# Mus musculus Snap29, Synaptosomal-associated protein 29 (entries 1 to 155 of 311)

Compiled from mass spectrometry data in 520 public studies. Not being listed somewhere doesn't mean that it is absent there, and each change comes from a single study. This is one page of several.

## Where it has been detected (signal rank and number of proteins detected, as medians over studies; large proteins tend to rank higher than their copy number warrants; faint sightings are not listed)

- mast cells [#750 of 6600 (1 study)]
- pancreatic beta cells [#520 of 2700 (2 studies, 300 to 750)]
- peritoneal macrophages [#1200 of 6800 (1 study)]
- podocytes [#1300 of 7400 (1 study)]
- bone marrow pro/pre-B cells [#1000 of 4200 (1 study)]
- Hoxb8-derived macrophages [#1100 of 5100 (2 studies, 1100 to 1200)]
- spleen B cells [#1300 of 5900 (2 studies, 1100 to 1500)]
- Renca cells [#520 of 920 (1 study)]
- spinal cord macrophages [#1600 of 8400 (1 study)]
- pancreatic cancer organoids [#1300 of 5100 (1 study)]
- renal proximal tubule cells [#800 of 2000 (1 study)]
- cultured microglia [#1500 of 7000 (1 study)]
- mini-oocytes [#1400 of 6000 (1 study)]
- intestine [#1600 of 7600 (3 studies, 1300 to 2900)]
- splenic red pulp macrophages [#1400 of 6400 (1 study)]
- macrophages [#1300 of 5500 (2 studies, 760 to 1900)]
- full-grown oocytes [#1000 of 3200 (2 studies, 840 to 1200)]
- hippocampal neurons [#1600 of 7300 (2 studies, 1500 to 1700)]
- peritoneal exudate cells [#1300 of 4700 (1 study)]
- activated B cells [#1700 of 7800 (2 studies, 1500 to 1900)]
- cecal submucosal edema [#880 of 2100 (1 study)]
- RAW264.7 cells [#1400 of 5100 (4 studies, 780 to 2300)]
- intestinal crypts [#1200 of 3800 (2 studies, 1100 to 1200)]
- liver sinusoidal endothelial cells [#1600 of 6500 (1 study)]
- bone marrow-derived macrophages [#1500 of 5600 (10 studies, middle half 1200 to 1600)]
- pre-B cells [#1100 of 3000 (2 studies, 330 to 1900)]
- marginal zone B cells [#1400 of 4900 (1 study)]
- splenic marginal zone B cells [#1500 of 4900 (1 study)]
- bone marrow inflammatory monocytes [#1700 of 6700 (1 study)]
- E0771 cells [#1600 of 6000 (1 study)]
- microglia [#1700 of 6300 (7 studies, 1200 to 2800)]
- monocytic MDSCs [#920 of 1900 (1 study)]
- immortalized bone marrow-derived macrophages [#1400 of 3900 (4 studies, 1200 to 2400)]
- reticulocytes [#980 of 2000 (1 study)]
- bEnd.3 cells [#1600 of 5300 (2 studies, 1600 to 1700)]
- blood basophils [#1400 of 3700 (1 study)]
- oocytes [#1400 of 3600 (5 studies, 660 to 4100)]
- 3T3-L1 adipocytes [#1200 of 3000 (1 study)]
- kidney tubules [#1800 of 6100 (2 studies, 1500 to 2100)]
- pancreatic islets [#2000 of 7200 (4 studies, 1800 to 2100)]
- spermatocytes [#1900 of 7000 (1 study)]
- hematopoietic progenitor cells [#1900 of 6600 (1 study)]
- Th17 cells [#1800 of 6000 (1 study)]
- spleen [#1900 of 6300 (12 studies, middle half 1500 to 2600)]
- cortical neurons [#1800 of 5800 (6 studies, 1400 to 2700)]
- small intestine [#1700 of 5200 (1 study)]
- circle of Willis [#1500 of 4000 (1 study)]
- B cells [#1900 of 6000 (3 studies, 1200 to 4400)]
- liver-recruited macrophages [#1700 of 4600 (1 study)]
- B16-F10 cells [#2100 of 7400 (1 study)]
- forebrain [#2100 of 7600 (1 study)]
- Hoxb8-derived neutrophils [#1500 of 3900 (1 study)]
- pancreatic cancer cells [#2100 of 7100 (1 study)]
- NIH-3T3 cells [#1800 of 5300 (6 studies, 1400 to 3100)]
- midbrain [#1800 of 5100 (1 study)]
- gonadal white adipocytes [#2200 of 7600 (1 study)]
- cortex [#1800 of 5400 (2 studies, 1600 to 2000)]
- hippocampal CA pyramidal cell layer [#1500 of 3800 (1 study)]
- activated splenocytes [#1800 of 5000 (1 study)]
- embryonic cerebral cortex [#2000 of 6200 (2 studies, 1900 to 2200)]
- alveolar macrophages [#1600 of 4000 (1 study)]
- MutuDC cells [#2100 of 6400 (1 study)]
- femur [#2100 of 6200 (1 study)]
- gonadal adipose tissue [#2100 of 6400 (1 study)]
- thymus [#2300 of 7800 (3 studies, 1500 to 3700)]
- glomerulus [#2100 of 6200 (4 studies, 1400 to 2300)]
- peritoneal mast cells [#1800 of 4700 (1 study)]
- lung fibroblasts [#2200 of 7100 (1 study)]
- cortical neurons (Mus musculus with West Nile virus) [#1900 of 4800 (1 study)]
- inhibitory forebrain neurons [#1700 of 3800 (1 study)]
- forearm bone [#2200 of 6400 (1 study)]
- mIMCD3 cells [#2000 of 5400 (1 study)]
- bone marrow [#1800 of 4400 (4 studies, 1500 to 3400)]
- RAW264.7 cells (Mus musculus with Streptococcus suis) [#1500 of 2800 (1 study)]
- cardiac endothelial cells [#1300 of 2100 (1 study)]
- brain [#2100 of 5800 (33 studies, middle half 1900 to 2700)]
- jejunum [#2000 of 5400 (3 studies, 1700 to 3700)]
- MEF cells [#2000 of 5100 (1 study)]
- thalamus [#2600 of 8800 (1 study)]
- olfactory bulb [#1500 of 2800 (1 study)]
- pericytes [#2000 of 5000 (1 study)]
- primary neurons [#2700 of 9200 (1 study)]
- late 2-cell embryo [#2000 of 5200 (2 studies, 1700 to 2400)]
- spleen T cells [#1600 of 3300 (1 study)]
- neuroblastoma tumor [#2600 of 8200 (2 studies, 1800 to 3400)]
- cerebral cortex [#2300 of 6300 (11 studies, middle half 1800 to 2700)]
- 1-cell embryo [#1400 of 2500 (1 study)]
- cerebellum [#2200 of 5700 (6 studies, 2000 to 3400)]
- lung adenocarcinoma cells [#2200 of 5500 (1 study)]
- kidney glomerulus [#2700 of 8800 (1 study)]
- colon [#2500 of 7500 (5 studies, 1600 to 4300)]
- T cells [#2300 of 6100 (3 studies, 1900 to 2600)]
- colon epithelium (Mus musculus with Citrobacter rodentium) [#2300 of 6300 (1 study)]
- liver endothelial cells [#1900 of 4100 (1 study)]
- glomeruli [#2900 of 9700 (1 study)]
- neural stem cells [#2400 of 6500 (2 studies, 2200 to 2600)]
- muscle [#1700 of 3500 (2 studies, 1500 to 2000)]
- brown adipose tissue [#2300 of 6000 (5 studies, 1300 to 3300)]
- Hoxb8 progenitor cells [#2100 of 4800 (1 study)]
- CD8+ T cells [#2400 of 6700 (12 studies, middle half 2200 to 3000)]
- dentate gyrus granule cell layer [#1800 of 3700 (1 study)]
- embryo head [#2600 of 7400 (1 study)]
- C2C12 myotubes [#1800 of 3800 (3 studies, 1800 to 3300)]
- spermatogonia [#2300 of 5900 (2 studies, 2200 to 2400)]
- spinal cord stem cell cultures [#2100 of 4900 (1 study)]
- kidney [#2300 of 5900 (16 studies, middle half 1700 to 2900)]
- embryonic fibroblasts [#2400 of 6400 (18 studies, middle half 2100 to 2900)]
- quadriceps muscle [#2000 of 4200 (2 studies, 1800 to 2100)]
- BV-2 cells [#2400 of 6200 (3 studies, 1800 to 2700)]
- cultured hippocampal neurons [#2000 of 4400 (1 study)]
- CD4+ T cells [#2600 of 7100 (7 studies, 2100 to 3700)]
- γδT17 cells [#2400 of 6100 (1 study)]
- hippocampus [#2100 of 4800 (31 studies, middle half 1700 to 2500)]
- subcutaneous white adipose tissue [#2400 of 6100 (3 studies, 2000 to 2600)]
- bone marrow monocytes [#2000 of 4100 (1 study)]
- bone marrow neutrophils [#2000 of 4000 (3 studies, 1300 to 2100)]
- natural killer cells [#2100 of 4600 (2 studies, 1800 to 2400)]
- hepatoma cells [#2900 of 8600 (1 study)]
- Paneth cells (Mus musculus with Salmonella enterica) [#2100 of 4600 (1 study)]
- retina [#2400 of 5800 (3 studies, 2200 to 3600)]
- AML cells [#2300 of 5600 (1 study)]
- bone marrow-derived dendritic cells [#1800 of 3200 (1 study)]
- colon epithelial cells [#2400 of 5800 (4 studies, 1500 to 3000)]
- primary hepatocytes [#2200 of 4900 (2 studies, 1500 to 2900)]
- Ba/F3 cells [#2300 of 5300 (2 studies, 1700 to 2800)]
- stomach [#2700 of 7700 (3 studies, 2500 to 3200)]
- pancreas [#2700 of 7400 (2 studies, 2600 to 2800)]
- C2C12 cells [#2400 of 6100 (2 studies, 1700 to 3200)]
- round spermatids [#2500 of 6100 (2 studies, 2400 to 2500)]
- kidney abscess (Mus musculus with Staphylococcus aureus) [#1400 of 2100 (1 study)]
- epididymal white adipose tissue [#2300 of 5500 (4 studies, 1700 to 2500)]
- naive CD4+ T cells [#1900 of 3500 (2 studies, 1100 to 2600)]
- blood progenitor cells [#2900 of 8300 (1 study)]
- tenocytes [#2500 of 6200 (1 study)]
- MII oocytes [#2300 of 5200 (2 studies, 2000 to 2600)]
- pelvis [#2500 of 6100 (1 study)]
- frontal cortex [#2100 of 4200 (1 study)]
- lung [#2600 of 6300 (15 studies, middle half 2000 to 3000)]
- striatum [#2400 of 5400 (6 studies, 1500 to 3200)]
- 2-cell embryo [#1500 of 2200 (1 study)]
- preCFU-E bone marrow progenitors [#2200 of 4400 (1 study)]
- adipose tissue [#2600 of 6500 (1 study)]
- skin fibroblasts [#2400 of 5400 (1 study)]
- liver [#2400 of 5300 (63 studies, middle half 2100 to 2900)]
- visceral adipose tissue [#2600 of 6300 (2 studies, 1700 to 3500)]
- dentate gyrus [#2000 of 3800 (2 studies, 1600 to 2500)]
- Th2 cells [#2800 of 7200 (2 studies, 2400 to 3300)]
- paw skin [#2800 of 6900 (2 studies, 2500 to 3100)]
- T-cell blasts [#2200 of 4100 (1 study)]
- cytotoxic T cells [#2700 of 6600 (5 studies, 2300 to 3700)]
- testis [#2900 of 7200 (5 studies, 2200 to 4000)]
- heart [#2300 of 4600 (15 studies, middle half 1900 to 2800)]
- oocytes and preimplantation embryos [#1700 of 2600 (1 study)]
- astrocytes [#2800 of 6800 (2 studies, 1900 to 3700)]
- heart left ventricle [#2200 of 4200 (1 study)]